## XP_001236427.2 (hepatoma-derived growth factor) in Gallus gallus

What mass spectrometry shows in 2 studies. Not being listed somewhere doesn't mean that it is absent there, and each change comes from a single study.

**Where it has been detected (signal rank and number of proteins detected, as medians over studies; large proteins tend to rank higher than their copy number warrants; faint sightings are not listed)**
* DF-1 cells (Gallus gallus with Infectious bursal disease virus): rank 740 of 2900 (1 study)
* DF-1 cells: rank 760 of 2800 (1 study)
* upper beak epithelium: rank 690 of 1500 (1 study)
* egg tooth: rank 890 of 1400 (1 study)